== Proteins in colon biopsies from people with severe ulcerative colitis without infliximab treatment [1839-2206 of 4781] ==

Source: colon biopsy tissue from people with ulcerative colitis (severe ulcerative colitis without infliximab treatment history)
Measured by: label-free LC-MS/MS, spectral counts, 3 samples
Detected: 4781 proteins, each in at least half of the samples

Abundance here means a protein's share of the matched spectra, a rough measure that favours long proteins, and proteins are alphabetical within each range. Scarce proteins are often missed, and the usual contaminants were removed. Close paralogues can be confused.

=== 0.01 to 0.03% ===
Gene name,Accession,Description
AACS,Q86V21,Acetoacetyl-CoA synthetase
ABCE1,P61221,ATP-binding cassette sub-family E member 1
ACAP2,Q15057,"Arf-GAP with coiled-coil, ANK repeat and PH domain-containing protein 2"
ACE,P12821,Angiotensin-converting enzyme
ACOT7,O00154,Cytosolic acyl coenzyme A thioester hydrolase
ACOT9,Q9Y305,"Acyl-coenzyme A thioesterase 9, mitochondrial"
ACP1,P24666,Low molecular weight phosphotyrosine protein phosphatase
ACSS1,Q9NUB1,"Acetyl-coenzyme A synthetase 2-like, mitochondrial"
ACYP2,P14621,Acylphosphatase-2
ADA2,Q9NZK5,Adenosine deaminase 2
ADSL,P30566,Adenylosuccinate lyase
AGO1,Q9UL18,Protein argonaute-1
AKAP13,Q12802,A-kinase anchor protein 13
ALDH1L1,O75891,Cytosolic 10-formyltetrahydrofolate dehydrogenase
AMDHD2,Q9Y303,N-acetylglucosamine-6-phosphate deacetylase
AMPD3,Q01432,AMP deaminase 3
ANP32B,Q92688,Acidic leucine-rich nuclear phosphoprotein 32 family member B
AOC1,P19801,Diamine oxidase [copper-containing]
APCS,P02743,Serum amyloid P-component
APRT,P07741,Adenine phosphoribosyltransferase
ARL3,P36405,ADP-ribosylation factor-like protein 3
ARMT1,Q9H993,Damage-control phosphatase ARMT1
ASNS,P08243,Asparagine synthetase [glutamine-hydrolyzing]
ASPH,Q12797,Aspartyl/asparaginyl beta-hydroxylase
ATG7,O95352,Ubiquitin-like modifier-activating enzyme ATG7
ATP13A1,Q9HD20,Endoplasmic reticulum transmembrane helix translocase
ATP1B3,P54709,Sodium/potassium-transporting ATPase subunit beta-3
ATP8A1,Q9Y2Q0,Phospholipid-transporting ATPase IA
BCAM,P50895,Basal cell adhesion molecule
BIN2,Q9UBW5,Bridging integrator 2
BLOC1S3,Q6QNY0,Biogenesis of lysosome-related organelles complex 1 subunit 3
C11orf68,Q9H3H3,UPF0696 protein C11orf68
CACNA2D1,P54289,Voltage-dependent calcium channel subunit alpha-2/delta-1
CALB2,P22676,Calretinin
CALML4,Q96GE6,Calmodulin-like protein 4
CAMK2D,Q13557,Calcium/calmodulin-dependent protein kinase type II subunit delta
CASK,O14936,Peripheral plasma membrane protein CASK
CBFB,Q13951,Core-binding factor subunit beta
CBX3,Q13185,Chromobox protein homolog 3
CD109,Q6YHK3,CD109 antigen
CD59,P13987,CD59 glycoprotein
CD5L,O43866,CD5 antigen-like
CD63,P08962,CD63 antigen
CD82,P27701,CD82 antigen
CDC5L,Q99459,Cell division cycle 5-like protein
CDK5RAP3,Q96JB5,CDK5 regulatory subunit-associated protein 3
CEACAM7,Q14002,Cell adhesion molecule CEACAM7
CES1,P23141,Liver carboxylesterase 1
CFD,P00746,Complement factor D
CFP,P27918,Properdin
CHD4,Q14839,Chromodomain-helicase-DNA-binding protein 4
CHIT1,Q13231,Chitotriosidase-1
CHMP2A,O43633,Charged multivesicular body protein 2a
CHMP4A,Q9BY43,Charged multivesicular body protein 4a
CMA1,P23946,Chymase
CMBL,Q96DG6,Carboxymethylenebutenolidase homolog
CNBP,P62633,CCHC-type zinc finger nucleic acid binding protein
COL5A2,P05997,Collagen alpha-2(V) chain
COPS3,Q9UNS2,COP9 signalosome complex subunit 3
COX5A,P20674,"Cytochrome c oxidase subunit 5A, mitochondrial"
COX6C,P09669,Cytochrome c oxidase subunit 6C
CPE,P16870,Carboxypeptidase E
CPNE2,Q96FN4,Copine-2
CPQ,Q9Y646,Carboxypeptidase Q
CRLF3,Q8IUI8,Cytokine receptor-like factor 3
CRYL1,Q9Y2S2,Lambda-crystallin homolog
CS,O75390,"Citrate synthase, mitochondrial"
CTRC,Q99895,Chymotrypsin-C
CUL4B,Q13620,Cullin-4B
CUX1,P39880,Homeobox protein cut-like 1
CWC15,Q9P013,Spliceosome-associated protein CWC15 homolog
CYB5R2,Q6BCY4,NADH-cytochrome b5 reductase 2
CZIB,Q9NWV4,CXXC motif containing zinc binding protein
DCAF7,P61962,DDB1- and CUL4-associated factor 7
DCK,P27707,Deoxycytidine kinase
DEK,P35659,Protein DEK
DERL1,Q9BUN8,Derlin-1
DFFA,O00273,DNA fragmentation factor subunit alpha
DIABLO,Q9NR28,Diablo IAP-binding mitochondrial protein
DLG1,Q12959,Disks large homolog 1
DNAJA2,O60884,DnaJ homolog subfamily A member 2
DNASE2,O00115,Deoxyribonuclease-2-alpha
DOK2,O60496,Docking protein 2
DPEP1,P16444,Dipeptidase 1
ECI1,P42126,"Enoyl-CoA delta isomerase 1, mitochondrial"
ECPAS,Q5VYK3,Proteasome adapter and scaffold protein ECM29
EFEMP2,O95967,EGF-containing fibulin-like extracellular matrix protein 2
EIF2B3,Q9NR50,Translation initiation factor eIF2B subunit gamma
EIF3G,O75821,Eukaryotic translation initiation factor 3 subunit G
EIF3M,Q7L2H7,Eukaryotic translation initiation factor 3 subunit M
EIF4A2,Q14240,Eukaryotic initiation factor 4A-II
EIF4E,P06730,Eukaryotic translation initiation factor 4E
EIF4H,Q15056,Eukaryotic translation initiation factor 4H
EIF6,P56537,Eukaryotic translation initiation factor 6
EMILIN2,Q9BXX0,EMILIN-2
ENG,P17813,Endoglin
ENO2,P09104,Gamma-enolase
EPB41,P11171,Protein 4.1
ERGIC1,Q969X5,Endoplasmic reticulum-Golgi intermediate compartment protein 1
ERH,P84090,Enhancer of rudimentary homolog
ERLIN2,O94905,Erlin-2
ETF1,P62495,Eukaryotic peptide chain release factor subunit 1
ETFDH,Q16134,"Electron transfer flavoprotein-ubiquinone oxidoreductase, mitochondrial"
EXOC2,Q96KP1,Exocyst complex component 2
F12,P00748,Coagulation factor XII
FABP3,P05413,"Fatty acid-binding protein, heart"
FAM107B,Q9H098,Protein FAM107B
FAM136A,Q96C01,Protein FAM136A
FARSA,Q9Y285,Phenylalanine--tRNA ligase alpha subunit
FCN1,O00602,Ficolin-1
FKBP11,Q9NYL4,Peptidyl-prolyl cis-trans isomerase FKBP11
FMOD,Q06828,Fibromodulin
FNBP1L,Q5T0N5,Formin-binding protein 1-like
FOXK1,P85037,Forkhead box protein K1
FTO,Q9C0B1,Alpha-ketoglutarate-dependent dioxygenase FTO
FYB1,O15117,FYN-binding protein 1
GALNT7,Q86SF2,N-acetylgalactosaminyltransferase 7
GALT,P07902,Galactose-1-phosphate uridylyltransferase
GAR1,Q9NY12,H/ACA ribonucleoprotein complex subunit 1
GBF1,Q92538,Golgi-specific brefeldin A-resistance guanine nucleotide exchange factor 1
GGCT,O75223,Gamma-glutamylcyclotransferase
GGT5,P36269,Glutathione hydrolase 5 proenzyme
GIGYF2,Q6Y7W6,GRB10-interacting GYF protein 2
GIPC1,O14908,PDZ domain-containing protein GIPC1
GIT2,Q14161,ARF GTPase-activating protein GIT2
GLUL,P15104,Glutamine synthetase
GM2A,P17900,Ganglioside GM2 activator
GMIP,Q9P107,GEM-interacting protein
GPX3,P22352,Glutathione peroxidase 3
H1-5,P16401,Histone H1.5
H2BC26,Q8N257,Histone H2B type 3-B
HDGFL2,Q7Z4V5,Hepatoma-derived growth factor-related protein 2
HDHD2,Q9H0R4,Haloacid dehalogenase-like hydrolase domain-containing protein 2
HEBP1,Q9NRV9,Heme-binding protein 1
HEPH,Q9BQS7,Hephaestin
HMBS,P08397,Porphobilinogen deaminase
HMGCL,P35914,"Hydroxymethylglutaryl-CoA lyase, mitochondrial"
HMGCS1,Q01581,"Hydroxymethylglutaryl-CoA synthase, cytoplasmic"
HMOX2,P30519,Heme oxygenase 2
HNMT,P50135,Histamine N-methyltransferase
HPGD,P15428,15-hydroxyprostaglandin dehydrogenase [NAD(+)]
HSPB6,O14558,Heat shock protein beta-6
HTT,P42858,Huntingtin
IAH1,Q2TAA2,Isoamyl acetate-hydrolyzing esterase 1 homolog
IFT27,Q9BW83,Intraflagellar transport protein 27 homolog
IGF2BP2,Q9Y6M1,Insulin-like growth factor 2 mRNA-binding protein 2
IGFBP4,P22692,Insulin-like growth factor-binding protein 4
IGHV1-69D/IGHV1-69,A0A0B4J2H0,Immunoglobulin heavy variable 1-69D
IL18,Q14116,Interleukin-18
INPP1,P49441,Inositol polyphosphate 1-phosphatase
ITGA2B,P08514,Integrin alpha-IIb
KCNAB2,Q13303,Voltage-gated potassium channel subunit beta-2
KIAA1191,Q96A73,Putative monooxygenase p33MONOX
KYAT3,Q6YP21,Kynurenine--oxoglutarate transaminase 3
KYNU,Q16719,Kynureninase
LAMA2,P24043,Laminin subunit alpha-2
LAMTOR2,Q9Y2Q5,Ragulator complex protein LAMTOR2
LIMS1,P48059,LIM and senescent cell antigen-like-containing domain protein 1
LPXN,O60711,Leupaxin
LSM14A,Q8ND56,Protein LSM14 homolog A
LSM6,P62312,U6 snRNA-associated Sm-like protein LSm6
LSR,Q86X29,Lipolysis-stimulated lipoprotein receptor
LTBP1,Q14766,Latent-transforming growth factor beta-binding protein 1
LYPLA1,O75608,Acyl-protein thioesterase 1
MANBA,O00462,Beta-mannosidase
MAOA,P21397,Amine oxidase [flavin-containing] A
MAPK1,P28482,Mitogen-activated protein kinase 1
MAPK14,Q16539,Mitogen-activated protein kinase 14
MBNL1,Q9NR56,Muscleblind-like protein 1
MCCC1,Q96RQ3,"Methylcrotonoyl-CoA carboxylase subunit alpha, mitochondrial"
MCFD2,Q8NI22,Multiple coagulation factor deficiency protein 2
MEP1A,Q16819,Meprin A subunit alpha
METTL26,Q96S19,Methyltransferase-like 26
MIA2,Q96PC5,Melanoma inhibitory activity protein 2
MMP25,Q9NPA2,Matrix metalloproteinase-25
MMRN1,Q13201,Multimerin-1
MPP1,Q00013,55 kDa erythrocyte membrane protein
MRPL15,Q9P015,Large ribosomal subunit protein uL15m
MRPL17,Q9NRX2,Large ribosomal subunit protein bL17m
MRPL49,Q13405,Large ribosomal subunit protein mL49
MRPS28,Q9Y2Q9,Small ribosomal subunit protein bS1m
MSRB2,Q9Y3D2,"Methionine-R-sulfoxide reductase B2, mitochondrial"
MTHFD2,P13995,"Bifunctional methylenetetrahydrofolate dehydrogenase/cyclohydrolase, mitochondrial"
MUC13,Q9H3R2,Mucin-13
MX1,P20591,Interferon-induced GTP-binding protein Mx1
MYCBP,Q99417,c-Myc-binding protein
MYL9,P24844,Myosin regulatory light polypeptide 9
MYO9B,Q13459,Unconventional myosin-IXb
NAA50,Q9GZZ1,N-alpha-acetyltransferase 50
NACA,Q13765,Nascent polypeptide-associated complex subunit alpha
NCKAP1,Q9Y2A7,Nck-associated protein 1
NDRG2,Q9UN36,Protein NDRG2
NDUFA5,Q16718,NADH dehydrogenase [ubiquinone] 1 alpha subcomplex subunit 5
NDUFAF2,Q8N183,NADH dehydrogenase [ubiquinone] 1 alpha subcomplex assembly factor 2
NDUFB8,O95169,"NADH dehydrogenase [ubiquinone] 1 beta subcomplex subunit 8, mitochondrial"
NDUFB9,Q9Y6M9,NADH dehydrogenase [ubiquinone] 1 beta subcomplex subunit 9
NDUFS6,O75380,"NADH dehydrogenase [ubiquinone] iron-sulfur protein 6, mitochondrial"
NECAP2,Q9NVZ3,Adaptin ear-binding coat-associated protein 2
NEK9,Q8TD19,Serine/threonine-protein kinase Nek9
NENF,Q9UMX5,Neudesin
NIPSNAP3A,Q9UFN0,Protein NipSnap homolog 3A
NT5C2,P49902,Cytosolic purine 5'-nucleotidase
NT5E,P21589,5'-nucleotidase
NUP35,Q8NFH5,Nucleoporin NUP35
NUP43,Q8NFH3,Nucleoporin Nup43
OCIAD1,Q9NX40,OCIA domain-containing protein 1
OLFM4,Q6UX06,Olfactomedin-4
OS9,Q13438,Protein OS-9
OTUB1,Q96FW1,Ubiquitin thioesterase OTUB1
PADI4,Q9UM07,Protein-arginine deiminase type-4
PAPLN,O95428,Papilin
PAPSS1,O43252,Bifunctional 3'-phosphoadenosine 5'-phosphosulfate synthase 1
PBDC1,Q9BVG4,Protein PBDC1
PCDH1,Q08174,Protocadherin-1
PCYOX1,Q9UHG3,Prenylcysteine oxidase 1
PCYT2,Q99447,Ethanolamine-phosphate cytidylyltransferase
PDCD4,Q53EL6,Programmed cell death protein 4
PDCD5,O14737,Programmed cell death protein 5
PDLIM2,Q96JY6,PDZ and LIM domain protein 2
PDXP,Q96GD0,Chronophin
PFDN1,O60925,Prefoldin subunit 1
PFDN5,Q99471,Prefoldin subunit 5
PFKFB2,O60825,"6-phosphofructo-2-kinase/fructose-2,6-bisphosphatase 2"
PGAM5,Q96HS1,"Serine/threonine-protein phosphatase PGAM5, mitochondrial"
PHPT1,Q9NRX4,14 kDa phosphohistidine phosphatase
PHYKPL,Q8IUZ5,5-phosphohydroxy-L-lysine phospho-lyase
PITPNA,Q00169,Phosphatidylinositol transfer protein alpha isoform
PITRM1,Q5JRX3,"Presequence protease, mitochondrial"
PKP2,Q99959,Plakophilin-2
PLAUR,Q03405,Urokinase plasminogen activator surface receptor
PLCB2,Q00722,"1-phosphatidylinositol 4,5-bisphosphate phosphodiesterase beta-2"
PLOD1,Q02809,"Procollagen-lysine,2-oxoglutarate 5-dioxygenase 1"
PMVK,Q15126,Phosphomevalonate kinase
PNN,Q9H307,Pinin
PPIL3,Q9H2H8,Peptidyl-prolyl cis-trans isomerase-like 3
PPM1G,O15355,Protein phosphatase 1G
PPME1,Q9Y570,Protein phosphatase methylesterase 1
PPP3CA,Q08209,Protein phosphatase 3 catalytic subunit alpha
PPP6C,O00743,Serine/threonine-protein phosphatase 6 catalytic subunit
PPP6R3,Q5H9R7,Serine/threonine-protein phosphatase 6 regulatory subunit 3
PPT1,P50897,Palmitoyl-protein thioesterase 1
PREX1,Q8TCU6,"Phosphatidylinositol 3,4,5-trisphosphate-dependent Rac exchanger 1 protein"
PRMT1,Q99873,Protein arginine N-methyltransferase 1
PRPSAP2,O60256,Phosphoribosyl pyrophosphate synthase-associated protein 2
PSMB1,P20618,Proteasome subunit beta type-1
PSMB5,P28074,Proteasome subunit beta type-5
PSMB6,P28072,Proteasome subunit beta type-6
PSMB7,Q99436,Proteasome subunit beta type-7
PSMD8,P48556,26S proteasome non-ATPase regulatory subunit 8
PSMF1,Q92530,Proteasome inhibitor PI31 subunit
PSTPIP2,Q9H939,Proline-serine-threonine phosphatase-interacting protein 2
PTPN1,P18031,Tyrosine-protein phosphatase non-receptor type 1
PTPN12,Q05209,Tyrosine-protein phosphatase non-receptor type 12
PTX3,P26022,Pentraxin-related protein PTX3
PUM1,Q14671,Pumilio homolog 1
PURA,Q00577,Transcriptional activator protein Pur-alpha
PYCARD,Q9ULZ3,Apoptosis-associated speck-like protein containing a CARD
QPRT,Q15274,Nicotinate-nucleotide pyrophosphorylase [carboxylating]
RAB18,Q9NP72,Ras-related protein Rab-18
RAB1B,Q9H0U4,Ras-related protein Rab-1B
RAB21,Q9UL25,Ras-related protein Rab-21
RAB32,Q13637,Ras-related protein Rab-32
RAB9A,P51151,Ras-related protein Rab-9A
RABL6,Q3YEC7,Rab-like protein 6
RAE1,P78406,mRNA export factor RAE1
RBM10,P98175,RNA-binding protein 10
RBM17,Q96I25,Splicing factor 45
RBM8A,Q9Y5S9,RNA-binding protein 8A
REXO2,Q9Y3B8,"Oligoribonuclease, mitochondrial"
RGS10,O43665,Regulator of G-protein signaling 10
RIC8A,Q9NPQ8,Chaperone Ric-8A
RING1,Q06587,E3 ubiquitin-protein ligase RING1
RNASEH2A,O75792,Ribonuclease H2 subunit A
RO60,P10155,RNA-binding protein RO60
RPIA,P49247,Ribose-5-phosphate isomerase
RPL10,P27635,Large ribosomal subunit protein uL16
RPL11,P62913,Large ribosomal subunit protein uL5
RPL18A,Q02543,Large ribosomal subunit protein eL20
RPL35A,P18077,Large ribosomal subunit protein eL33
RPL36,Q9Y3U8,Large ribosomal subunit protein eL36
RPL9,P32969,Large ribosomal subunit protein uL6
RPRD1B,Q9NQG5,Regulation of nuclear pre-mRNA domain-containing protein 1B
RPS14,P62263,Small ribosomal subunit protein uS11
RPS20,P60866,Small ribosomal subunit protein uS10
RPS8,P62241,Small ribosomal subunit protein eS8
S100A14,Q9HCY8,Protein S100-A14
SAA4,P35542,Serum amyloid A-4 protein
SAMM50,Q9Y512,Sorting and assembly machinery component 50 homolog
SARNP,P82979,SAP domain-containing ribonucleoprotein
SART1,O43290,U4/U6.U5 tri-snRNP-associated protein 1
SCYL2,Q6P3W7,SCY1-like protein 2
SEH1L,Q96EE3,Nucleoporin SEH1
SEPHS1,P49903,"Selenide, water dikinase 1"
SEPTIN5,Q99719,Septin-5
SEPTIN6,Q14141,Septin-6
SERPINA4,P29622,Kallistatin
SERPINA6,P08185,Corticosteroid-binding globulin
SF3A3,Q12874,Splicing factor 3A subunit 3
SF3B6,Q9Y3B4,Splicing factor 3B subunit 6
SH3PXD2B,A1X283,SH3 and PX domain-containing protein 2B
SLAIN2,Q9P270,SLAIN motif-containing protein 2
SLC1A5,Q15758,Neutral amino acid transporter B(0)
SLC25A3,Q00325,Solute carrier family 25 member 3
SLK,Q9H2G2,STE20-like serine/threonine-protein kinase
SMPDL3B,Q92485,Acid sphingomyelinase-like phosphodiesterase 3b
SMTN,P53814,Smoothelin
SNAP23,O00161,Synaptosomal-associated protein 23
SNCG,O76070,Gamma-synuclein
SNRPA,P09012,U1 small nuclear ribonucleoprotein A
SON,P18583,Protein SON
SPRYD4,Q8WW59,SPRY domain-containing protein 4
SRA1,Q9HD15,Steroid receptor RNA activator 1
SRPRA,P08240,Signal recognition particle receptor subunit alpha
SRSF10,O75494,Serine/arginine-rich splicing factor 10
SRSF2,Q01130,Serine/arginine-rich splicing factor 2
SRSF3,P84103,Serine/arginine-rich splicing factor 3
ST13P4,Q8IZP2,Putative protein FAM10A4
ST6GALNAC1,Q9NSC7,"Alpha-N-acetylgalactosaminide alpha-2,6-sialyltransferase 1"
STAMBP,O95630,STAM-binding protein
STAT6,P42226,Signal transducer and activator of transcription 6
STRN4,Q9NRL3,Striatin-4
SYNE1,Q8NF91,Nesprin-1
SYTL1,Q8IYJ3,Synaptotagmin-like protein 1
TAP1,Q03518,Antigen peptide transporter 1
TBC1D2B,Q9UPU7,TBC1 domain family member 2B
TBCE,Q15813,Tubulin-specific chaperone E
TBXAS1,P24557,Thromboxane-A synthase
TCN1,P20061,Transcobalamin-1
TGOLN2,O43493,Trans-Golgi network integral membrane protein 2
THOC6,Q86W42,THO complex subunit 6
THOP1,P52888,Thimet oligopeptidase
THRAP3,Q9Y2W1,Thyroid hormone receptor-associated protein 3
THSD4,Q6ZMP0,Thrombospondin type-1 domain-containing protein 4
TIMM9,Q9Y5J7,Mitochondrial import inner membrane translocase subunit Tim9
TIMP1,P01033,Metalloproteinase inhibitor 1
TMED10,P49755,Transmembrane emp24 domain-containing protein 10
TMEM263,Q8WUH6,Transmembrane protein 263
TNFAIP2,Q03169,Tumor necrosis factor alpha-induced protein 2
TOM1L2,Q6ZVM7,TOM1-like protein 2
TRIM21,P19474,E3 ubiquitin-protein ligase TRIM21
TRIP6,Q15654,Thyroid receptor-interacting protein 6
TRIR,Q9BQ61,Telomerase RNA component interacting RNase
TSG101,Q99816,Tumor susceptibility gene 101 protein
TSN,Q15631,Translin
TSTD1,Q8NFU3,Thiosulfate:glutathione sulfurtransferase
TTC1,Q99614,Tetratricopeptide repeat protein 1
TUBB4B,P68371,Tubulin beta-4B chain
TUBG1,P23258,Tubulin gamma-1 chain
TXNDC17,Q9BRA2,Thioredoxin domain-containing protein 17
UBA5,Q9GZZ9,Ubiquitin-like modifier-activating enzyme 5
UBE2M,P61081,NEDD8-conjugating enzyme Ubc12
UBLCP1,Q8WVY7,Ubiquitin-like domain-containing CTD phosphatase 1
UBQLN1,Q9UMX0,Ubiquilin-1
UBXN7,O94888,UBX domain-containing protein 7
UFC1,Q9Y3C8,Ubiquitin-fold modifier-conjugating enzyme 1
UNC45A,Q9H3U1,Protein unc-45 homolog A
UQCRH,P07919,"Cytochrome b-c1 complex subunit 6, mitochondrial"
USP7,Q93009,Ubiquitin carboxyl-terminal hydrolase 7
VAC14,Q08AM6,Protein VAC14 homolog
VAV1,P15498,Proto-oncogene vav
VPS36,Q86VN1,Vacuolar protein-sorting-associated protein 36
VWA1,Q6PCB0,von Willebrand factor A domain-containing protein 1
WASF2,Q9Y6W5,Actin-binding protein WASF2
WIPF2,Q8TF74,WAS/WASL-interacting protein family member 2
WTAP,Q15007,Pre-mRNA-splicing regulator WTAP
YTHDF3,Q7Z739,YTH domain-containing family protein 3
YWHAG,P61981,14-3-3 protein gamma
ZMPSTE24,O75844,CAAX prenyl protease 1 homolog